== Intracellular metabolites of human BT-474 breast cancer cells after 24 h of 5 µM rotenone ==

BT-474 breast carcinoma cells were treated for 24 h with 5 µM rotenone, an inhibitor of mitochondrial respiratory Complex I, or with DMSO vehicle. Blocking Complex I prevents reoxidation of NADH and curbs TCA-cycle activity. Methanol extracts of the cells were analysed with a targeted panel of polar metabolites and acyl-CoAs.

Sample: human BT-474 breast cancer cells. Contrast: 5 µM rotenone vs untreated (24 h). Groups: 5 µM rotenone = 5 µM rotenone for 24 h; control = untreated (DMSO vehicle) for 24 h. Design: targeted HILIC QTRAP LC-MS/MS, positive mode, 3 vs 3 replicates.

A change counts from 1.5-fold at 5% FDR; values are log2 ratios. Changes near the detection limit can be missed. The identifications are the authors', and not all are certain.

Of 36 compounds compared, 11 were higher and 3 lower in “5 µM rotenone” than in “control”.

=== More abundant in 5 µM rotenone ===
molecule,log2_fold_change,replicates_agreeing
4-Aminobenzoic acid,+2.6,3/3
Lysine,+2.2,3/3
Citrulline,+1.7,3/3
NADH,+1.4,3/3
Valine,+1.0,3/3
Leucine,+0.8,3/3
Histidine,+0.8,3/3
Threonine,+0.7,3/3
Tryptophan,+0.7,3/3
Tyrosine,+0.7,3/3
Isoleucine,+0.6,3/3

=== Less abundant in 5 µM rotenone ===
compound,log2_fold_change,replicates_agreeing
Malonyl-CoA,-2.2,3/3
Pantothenic acid,-0.8,3/3
NAD+,-0.8,3/3

A broad rise in essential amino acids (lysine, valine, leucine, histidine, threonine, tryptophan, isoleucine) accompanies higher NADH and lower NAD+. Malonyl-CoA and pantothenic acid, the vitamin precursor of coenzyme A, are both reduced.